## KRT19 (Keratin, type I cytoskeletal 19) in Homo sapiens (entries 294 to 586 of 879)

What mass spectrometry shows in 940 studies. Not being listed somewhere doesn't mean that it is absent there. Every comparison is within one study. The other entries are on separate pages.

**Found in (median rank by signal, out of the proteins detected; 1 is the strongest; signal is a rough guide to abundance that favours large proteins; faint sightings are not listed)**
- QH cells | rank 290 of 3500 (1 study)
- A549 cells (Homo sapiens with Influenza B virus) | rank 360 of 5300 (1 study)
- SK-HEP-1 cells | rank 300 of 3600 (1 study)
- 2102Ep cells | rank 290 of 3200 (1 study)
- SCC13 cells | rank 340 of 4400 (1 study)
- colon submucosa/wall | rank 290 of 3000 (1 study)
- thyroid | rank 240 of 1900 (3 studies, 130 to 470)
- cardiac microtissue | rank 310 of 3300 (1 study)
- retinal pigment epithelium | rank 460 of 7100 (1 study)
- VCaP cells | rank 460 of 7100 (1 study)
- intracranial artery | rank 110 of 420 (1 study)
- coronary artery smooth muscle cells | rank 320 of 3400 (1 study)
- tooth dentine | rank 61 of 120 (1 study)
- NCI-H1650 cells | rank 320 of 3300 (1 study)
- HEK293 Flp-In cells | rank 520 of 8400 (1 study)
- skin | rank 260 of 2000 (13 studies, middle half 160 to 330)
- cholangiocytes | rank 500 of 7500 (1 study)
- ChiPS4 cells | rank 360 of 3900 (1 study)
- saliva | rank 160 of 770 (7 studies, 10 to 390)
- iPSC-derived midbrain progenitor cells | rank 480 of 6700 (1 study)
- liver sinusoidal endothelial cells | rank 490 of 6800 (1 study)
- liver spheroids | rank 460 of 5900 (1 study)
- K562 cells | rank 480 of 6100 (21 studies, middle half 210 to 620)
- HEK293 cells | rank 440 of 5100 (29 studies, middle half 220 to 820)
- peritoneum | rank 110 of 320 (1 study)
- germinal vesicle oocytes | rank 480 of 6000 (1 study)
- granulosa cells | rank 370 of 3400 (3 studies, 230 to 820)
- uterine fluid | rank 320 of 2400 (1 study)
- melanoma | rank 520 of 6100 (2 studies, 470 to 560)
- naive pluripotent stem cells | rank 440 of 4300 (1 study)
- iPSC-derived retinal pigment epithelium | rank 600 of 7600 (1 study)
- Hs 766T cells | rank 360 of 2700 (1 study)
- hepatic stellate cells | rank 560 of 6400 (1 study)
- organotypic epidermis | rank 590 of 6700 (1 study)
- gastric tumor stroma | rank 290 of 1500 (1 study)
- embryonic stem cells | rank 620 of 7100 (6 studies, 160 to 3400)
- cardiac organoids | rank 520 of 5000 (2 studies, 170 to 870)
- NT2 cells | rank 580 of 6100 (2 studies, 260 to 910)
- dental plaque (microbial community with Homo sapiens) | rank 370 of 2500 (1 study)
- PeTa cells | rank 470 of 3700 (1 study)
- dermal microvascular endothelial cells | rank 640 of 6500 (1 study)
- urine | rank 300 of 1400 (8 studies, middle half 220 to 760)
- Huh7 cells (Homo sapiens with Dengue virus) | rank 340 of 1800 (1 study)
- vertebral bone | rank 150 of 360 (1 study)
- neural progenitor cells | rank 550 of 4400 (2 studies, 140 to 960)
- HUVEC | rank 550 of 4300 (3 studies, 340 to 1500)
- iPSC-derived astrocytes | rank 690 of 6900 (2 studies, 610 to 770)
- pancreatic ductal adenocarcinoma xenograft (Homo sapiens with Mus musculus) | rank 450 of 2800 (1 study)
- tonsil | rank 520 of 3600 (2 studies, 150 to 880)
- appendix | rank 390 of 2000 (1 study)
- Burkitt lymphoma tumor | rank 600 of 4900 (1 study)
- Huh7 cells (Homo sapiens with Poliovirus) | rank 370 of 1800 (1 study)
- right atrial appendage | rank 550 of 3900 (1 study)
- Huh7 cells (Homo sapiens with Zika virus) | rank 390 of 1800 (1 study)
- endothelial cells | rank 480 of 2700 (2 studies, 210 to 740)
- H1792 cells | rank 500 of 2900 (1 study)
- WaGa cells (Homo sapiens with Merkel cell polyomavirus) | rank 600 of 4200 (1 study)
- Caki-2 cells | rank 280 of 910 (1 study)
- 2-cell embryo | rank 760 of 6100 (1 study)
- gastric tumor tissue immune cells | rank 390 of 1600 (1 study)
- BJ fibroblasts | rank 490 of 2500 (1 study)
- Huh1 cells | rank 750 of 5900 (2 studies, 100 to 1400)
- iPSC-derived cardiomyocyte differentiation culture | rank 650 of 4400 (1 study)
- internal thoracic artery endothelial cells | rank 540 of 3000 (1 study)
- trigeminal ganglion | rank 470 of 2300 (1 study)
- HEK293A cells | rank 670 of 4400 (1 study)
- thoracic aorta | rank 890 of 6800 (1 study)
- cerebral organoids | rank 830 of 5700 (6 studies, 490 to 3700)
- blastocyst | rank 840 of 5800 (1 study)
- endothelial colony forming cells | rank 1000 of 8300 (1 study)
- HK-2 cells (Homo sapiens with Severe acute respiratory syndrome coronavirus 2) | rank 730 of 4300 (1 study)
- bronchoalveolar lavage fluid | rank 470 of 1800 (5 studies, 27 to 680)
- inner annulus fibrosus | rank 350 of 970 (1 study)
- T-REx-293 cells | rank 940 of 7100 (2 studies, 850 to 1000)
- pleura | rank 870 of 5500 (1 study)
- brain microvascular endothelial cells | rank 940 of 6300 (2 studies, 480 to 1400)
- amniotic fluid cells | rank 500 of 1800 (3 studies, 270 to 520)
- KURAMOCHI cells | rank 840 of 5100 (1 study)
- carotid artery | rank 230 of 370 (1 study)
- NCI-H660 cells | rank 1200 of 9500 (1 study)
- NCI-H292 cells | rank 560 of 2000 (1 study)
- MKL-1 cells (Homo sapiens with Merkel cell polyomavirus) | rank 780 of 3900 (1 study)
- PNT1A cells | rank 920 of 5300 (1 study)
- NCI-H838 cells | rank 720 of 3100 (1 study)
- SW1710 cells | rank 660 of 2500 (1 study)
- semen | rank 350 of 720 (1 study)
- COR-L24 cells | rank 1200 of 8500 (1 study)
- H9 embryonic stem cells | rank 910 of 4600 (1 study)
- low-grade serous ovarian cancer cells | rank 820 of 3400 (1 study)
- HSC-6 cells | rank 800 of 3200 (1 study)
- QBI-293 cells | rank 1200 of 7000 (1 study)
- HFF-1 cells | rank 1200 of 7200 (2 studies, 630 to 1800)
- bladder cancer cell lines | rank 1000 of 4900 (1 study)
- anterior lens capsule | rank 1100 of 5500 (1 study)
- sperm | rank 1000 of 4000 (5 studies, 360 to 1700)
- Ewing sarcoma xenograft tumors (Homo sapiens with Mus musculus) | rank 1200 of 5600 (1 study)
- IGROV1 cells | rank 1200 of 5200 (1 study)
- aortic smooth muscle cells | rank 1200 of 5300 (1 study)
- liver | rank 1100 of 4800 (17 studies, middle half 420 to 1300)
- iPSC-derived neurons | rank 1300 of 6600 (5 studies, 900 to 2700)
- cardiac endothelial cells | rank 1500 of 8400 (1 study)
- left atrial appendage | rank 780 of 2200 (1 study)
- stratum corneum | rank 1000 of 3500 (1 study)
- iris | rank 900 of 2800 (1 study)
- menstrual blood-derived mesenchymal stem cells | rank 620 of 1300 (1 study)
- brainstem organoids | rank 970 of 3000 (1 study)
- melanoma tumor | rank 940 of 2700 (1 study)
- ACH-3P cells | rank 960 of 2600 (1 study)
- surgical drain fluid | rank 780 of 1700 (1 study)
- SK-MEL-28 cells | rank 2000 of 11000 (1 study)
- BT40 cells | rank 1300 of 4600 (1 study)
- brown adipocytes | rank 1100 of 3100 (1 study)
- HK-2 cells | rank 1400 of 4600 (2 studies, 300 to 2400)
- anus | rank 1000 of 2600 (1 study)
- dermal fibroblasts | rank 1400 of 4500 (6 studies, 290 to 3000)
- aortic endothelial cells | rank 1900 of 8600 (1 study)
- iPSC-derived macrophages | rank 1400 of 4500 (4 studies, 620 to 2000)
- heart | rank 1200 of 3600 (2 studies, 1100 to 1400)
- lung microvascular endothelial cells | rank 1400 of 4600 (1 study)
- adipose-derived stem cells | rank 1200 of 3100 (1 study)
- Purkinje cells | rank 1200 of 3400 (1 study)
- glomeruli | rank 860 of 1600 (3 studies, 120 to 950)
- lymph node perfusate | rank 830 of 1500 (1 study)
- SNU-475 cells | rank 690 of 1000 (1 study)
- white matter | rank 1100 of 2600 (1 study)
- foreskin fibroblasts | rank 1900 of 7200 (1 study)
- brain endothelial cells | rank 2100 of 8500 (1 study)
- testis | rank 1000 of 2000 (1 study)
- keratinocytes | rank 1500 of 4200 (3 studies, 1300 to 1800)
- hCMEC/D3 cells | rank 1700 of 5500 (2 studies, 1200 to 2100)
- SGBS preadipocytes | rank 1200 of 2600 (1 study)
- glomerulus | rank 980 of 1800 (3 studies, 540 to 1100)
- pancreatic stellate cells | rank 840 of 1300 (1 study)
- MO3.13 cells | rank 970 of 1700 (1 study)
- skin fibroblasts | rank 1500 of 4300 (6 studies, 190 to 2900)
- coronary artery endothelial cells | rank 1500 of 3900 (4 studies, 590 to 2500)
- iPSC-derived midbrain dopaminergic neurons | rank 2000 of 6800 (2 studies, 970 to 3000)
- iPSC-derived endothelial cells | rank 2000 of 6700 (1 study)
- skeletal muscle fibers | rank 1300 of 2800 (2 studies, 1000 to 1600)
- NALM-6 cells | rank 2200 of 8100 (1 study)
- BEAS-2B cells | rank 1300 of 2500 (3 studies, 49 to 3900)
- lung endothelial cells | rank 2400 of 8500 (1 study)
- induced neurons | rank 2500 of 8700 (2 studies, 340 to 4600)
- Huh-7 Lunet cells | rank 1400 of 2700 (1 study)
- A549-ACE2 cells (Homo sapiens with Severe acute respiratory syndrome-related coronavirus) | rank 2000 of 5700 (1 study)
- LM2 cells | rank 2300 of 7400 (1 study)
- mesenchymal stem cells | rank 1800 of 4500 (2 studies, 160 to 3500)
- infrarenal aorta | rank 1400 of 2300 (1 study)
- valve interstitial cells | rank 2500 of 7600 (1 study)
- HCA2 fibroblasts | rank 1300 of 2000 (1 study)
- Flp-In 293 cells | rank 2500 of 7700 (1 study)
- hepatocyte spheroids | rank 1600 of 3100 (1 study)
- A549-ACE2 cells (Homo sapiens with Severe acute respiratory syndrome coronavirus 2) | rank 2200 of 5700 (3 studies, 1900 to 4100)
- myotubes | rank 2200 of 4800 (1 study)
- mesangial cells | rank 2600 of 6800 (1 study)
- myocardium | rank 2500 of 6000 (1 study)
- soleus muscle | rank 2200 of 4700 (2 studies, 880 to 3500)
- cortical organoids | rank 1900 of 3600 (2 studies, 340 to 3500)
- SiHa cells (Homo sapiens with Human papillomavirus type 16) | rank 2100 of 3900 (1 study)
- fibroblasts | rank 2300 of 4700 (4 studies, 1300 to 3000)
- U-87 MG cells | rank 1700 of 2500 (1 study)
- blood outgrowth endothelial cells | rank 3200 of 8300 (1 study)
- bone marrow mesenchymal stromal cells | rank 2400 of 4800 (2 studies, 840 to 4000)
- bone marrow mesenchymal stem cells | rank 2300 of 4400 (2 studies, 170 to 4500)
- A549-ACE2 cells | rank 2700 of 5700 (3 studies, 2000 to 4000)
- IMR-90 cells | rank 3200 of 7500 (1 study)
- T cells | rank 2600 of 4400 (1 study)
- microglia | rank 3500 of 7200 (1 study)
- A549-hACE2 cells (Homo sapiens with Severe acute respiratory syndrome coronavirus 2) | rank 3500 of 6700 (1 study)
- skin tumor | rank 3500 of 6500 (1 study)
- A549-hACE2 cells | rank 3600 of 6700 (1 study)
- dermal lymphatic endothelial cells | rank 3000 of 4600 (1 study)
- DKFZ-BT66 cells | rank 3300 of 5700 (1 study)
- HFF-1 cells (Homo sapiens with Human betaherpesvirus 5) | rank 3100 of 5100 (1 study)
- kidney endothelial cells | rank 4200 of 8500 (1 study)
- DKFZ-BT40 cells | rank 3400 of 5600 (1 study)
- OVSAHO cells | rank 3400 of 5000 (1 study)
- osteoblasts | rank 4800 of 7100 (1 study)

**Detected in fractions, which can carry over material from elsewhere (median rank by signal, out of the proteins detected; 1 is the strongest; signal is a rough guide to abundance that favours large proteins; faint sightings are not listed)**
- SK-BR-3 cells, membranes | rank 2 of 2500 (1 study)
- pancreatic cancer cell lines, nucleus | rank 4 of 2800 (1 study)
- keratinocytes, integrin adhesion complexes | rank 3 of 1500 (1 study)
- MCF7 cells, nucleus | rank 3 of 980 (1 study)
- NCI-H358 tumoroids, extracellular matrix extract | rank 5 of 2500 (1 study)
- T47D cells, mitochondria | rank 5 of 2100 (1 study)
- NCI-H358 cells in decellularized lung scaffold, extracellular matrix extract (Homo sapiens with Rattus norvegicus) | rank 7 of 3000 (1 study)
- MCF7 cells, cytosol | rank 4 of 810 (1 study)
- PNT2 cells, membranes | rank 8 of 3000 (1 study)
- HPDE6-C7 cells, cell-derived extracellular matrix | rank 4 of 570 (1 study)
- bronchial epithelial cells, mucus | rank 11 of 4000 (1 study)
- Caco-2 cells, membranes | rank 10 of 2600 (1 study)
- nasal epithelial cells, mucus | rank 14 of 4000 (1 study)
- BxPC-3 cells, culture medium | rank 12 of 2600 (1 study)
- JEG-3 cells, extracellular vesicles | rank 10 of 1600 (1 study)
- 3D airway model, culture medium | rank 2 of 61 (1 study)
- MCF7 cells, membrane and organelle fraction | rank 11 of 1800 (1 study)
- Caco-2 cells, culture medium | rank 15 of 2000 (1 study)
- 16HBE14o- cells, microvesicles | rank 22 of 3800 (1 study)
- HCT116 cells, nucleus | rank 22 of 3100 (4 studies, 8 to 35)
- endometrial tumor, extracellular vesicles | rank 12 of 900 (1 study)
- HBEC34-KT cells, culture medium | rank 30 of 5000 (1 study)
- liver, RIPA-insoluble fraction | rank 18 of 1600 (1 study)
- HCT116 cells, membranes | rank 34 of 3100 (2 studies, 8 to 60)
- placenta, extracellular matrix | rank 21 of 1100 (1 study)
- 16HBE14o- cells, microvesicles (Homo sapiens with Mycobacteroides abscessus) | rank 43 of 4500 (1 study)
- H2228 cells, culture medium | rank 26 of 1300 (1 study)
- JEG-3 cells, extracellular vesicles (Homo sapiens with Zika virus) | rank 32 of 1600 (1 study)
- pancreatic cancer cell lines, culture medium | rank 34 of 1800 (1 study)
- OVCAR-8 cells, cell surface | rank 30 of 1300 (1 study)
- PC-3 cells, membranes | rank 57 of 4600 (1 study)
- MCF-7 cells, culture medium | rank 22 of 580 (1 study)
- MCF-7 cells, extracellular vesicles | rank 42 of 2000 (4 studies, 4 to 270)
- MDA-MB-231 cells, nucleus | rank 67 of 4600 (1 study)
- breast cancer cell lines, culture medium | rank 38 of 1500 (1 study)
- HaCaT cells, culture medium | rank 37 of 1300 (1 study)
- gastric mucus, mucus | rank 34 of 970 (1 study)
- HCT116 cells, cytoplasm | rank 64 of 3000 (2 studies, 13 to 110)
- breast, extracellular matrix | rank 27 of 540 (1 study)
- bronchial epithelial cells, apical secretome | rank 28 of 500 (1 study)
- intestinal organoids, culture medium | rank 13 of 92 (1 study)
- Capan-2 cells, culture medium | rank 36 of 560 (1 study)
- podocytes, integrin adhesion complexes | rank 28 of 320 (1 study)
- HCC4011 cells, culture medium | rank 48 of 850 (1 study)
- middle frontal gyrus, membranes | rank 77 of 1700 (1 study)
- trophectoderm stem cells, nanovesicles | rank 86 of 2100 (1 study)
- HCT116 cells, culture medium | rank 97 of 2500 (1 study)
- T-47D cells, extracellular vesicles | rank 52 of 690 (1 study)
- KM12L4a cells, culture medium | rank 110 of 2700 (1 study)
- trophectoderm stem cells, cell surface | rank 66 of 1000 (1 study)
- pancreatic ductal adenocarcinoma cells, secretome | rank 120 of 3100 (1 study)
- RL95-2 cells, extracellular vesicles | rank 86 of 1400 (1 study)
- LS1034 cells, culture medium | rank 190 of 5700 (1 study)
- 1411H cells, culture medium | rank 79 of 990 (1 study)
- pancreatic cells, culture medium | rank 51 of 370 (1 study)
- pancreatic cancer cell lines, cell surface | rank 160 of 3600 (1 study)
- HCC4006 cells, culture medium | rank 79 of 850 (1 study)
- kidney organoids, cell surface | rank 55 of 350 (1 study)
- HCT116 cells, mitochondria | rank 130 of 1900 (2 studies, 90 to 170)
- omentum, extracellular matrix | rank 83 of 730 (1 study)
- DiFi cells, supermeres | rank 100 of 1100 (2 studies, 67 to 140)
- kidney organoids, extracellular matrix | rank 180 of 3500 (1 study)
- Jurkat cells, extracellular vesicles | rank 120 of 1600 (1 study)
- iPSC-derived cardiomyocytes, culture medium | rank 120 of 1500 (1 study)
- virions (Zaire ebolavirus with Homo sapiens) | rank 180 of 3300 (1 study)
- Huh7 cells, polysomes | rank 110 of 1100 (1 study)
- SiHa cells, cytoplasm | rank 160 of 2200 (1 study)
- kidney organoids, cellular fraction | rank 230 of 4100 (1 study)
- DOK cells, migrasomes | rank 170 of 2300 (1 study)
- MDA-MB-231 cells, mitochondria | rank 170 of 2100 (1 study)
- colorectal cancer organoids, culture medium | rank 230 of 3700 (1 study)
- MDA-MB-231 cells, membranes | rank 250 of 4300 (1 study)
- BJ fibroblasts, protein aggregates | rank 150 of 1500 (1 study)
- MIA PaCa-2 cells, soluble fraction | rank 180 of 2000 (1 study)
- Huh7 cells, nucleus | rank 260 of 4200 (1 study)
- A549 cells, culture medium | rank 210 of 2900 (2 studies, 160 to 270)
- glomerulus, extracellular matrix-enriched fraction | rank 130 of 1100 (1 study)
- H3255 cells, culture medium | rank 120 of 840 (1 study)
- 16HBE14o- cells, extracellular vesicles | rank 120 of 830 (1 study)
- skin, soluble ECM extract | rank 110 of 700 (1 study)
- H1975 cells, culture medium | rank 130 of 920 (2 studies, 69 to 180)
- stomach, ultrafiltrate below 10 kDa | rank 170 of 1700 (1 study)
- liver, RIPA-soluble fraction | rank 200 of 2200 (1 study)
- DiFi cells, extracellular nanoparticles | rank 160 of 1300 (1 study)
- lung scaffold, decellularized extracellular matrix | rank 98 of 480 (1 study)
- Man-13 embryonic stem cells, culture medium | rank 220 of 2300 (1 study)
- T24 cells, extracellular matrix | rank 150 of 880 (1 study)
- pericardial fluid, depleted of abundant proteins | rank 100 of 380 (1 study)
- saliva, extracellular vesicles | rank 150 of 720 (2 studies, 23 to 270)
- MIA PaCa-2 cells, membranes | rank 260 of 2300 (1 study)
- BxPC-3 cells, extracellular vesicles (Homo sapiens with Rattus norvegicus) | rank 180 of 960 (1 study)
- BxPC-3 cells, extracellular vesicles | rank 140 of 650 (1 study)
- A549 cells, late endosomes (Homo sapiens with Influenza A virus) | rank 480 of 7200 (1 study)
- salivary pellicle, pellicle | rank 120 of 430 (1 study)
- A549 cells, early endosomes (Homo sapiens with Influenza A virus) | rank 510 of 7400 (1 study)
- stomach, ultrafiltrate fraction (<10 kDa) | rank 120 of 410 (1 study)
- HEK293 cells, exported nanoparticle-condensate complexes | rank 300 of 2500 (1 study)
- kidney tubulointerstitium, extracellular matrix-enriched fraction | rank 240 of 1500 (1 study)
- bronchoalveolar lavage fluid, depleted of abundant proteins | rank 250 of 1700 (1 study)
- SW480 cells, culture medium | rank 440 of 5100 (1 study)
- PANC-1 cells, extracellular vesicles | rank 320 of 2500 (1 study)
- ascites, extracellular vesicles | rank 250 of 1600 (2 studies, 200 to 310)
- HepG2 cells, culture medium | rank 220 of 1100 (1 study)
- cerebral organoids, extracellular vesicles | rank 240 of 1300 (1 study)
- AGS cells, extracellular vesicles (Homo sapiens with Helicobacter pylori) | rank 270 of 1600 (1 study)
- spinal microtissues, culture medium | rank 200 of 830 (1 study)
- H1650 cells, culture medium | rank 200 of 730 (1 study)
- MDA-MB-231 cells, cytosol | rank 490 of 4200 (1 study)
- kidney tubulointerstitium, cellular fraction | rank 350 of 2000 (1 study)
- MHCC97L cells, culture medium | rank 260 of 1100 (1 study)
- iPSC-derived cardiac fibroblast matrix, decellularized extracellular matrix | rank 610 of 5700 (1 study)
- amniotic fluid, depleted of abundant proteins (Homo sapiens with Human cytomegalovirus) | rank 250 of 960 (1 study)
- foreskin fibroblasts, nucleus | rank 550 of 4500 (1 study)
- MIA PaCa-2 cells, culture medium | rank 420 of 2600 (2 studies, 400 to 440)
- KE-37 cells, centrosomes | rank 460 of 3000 (1 study)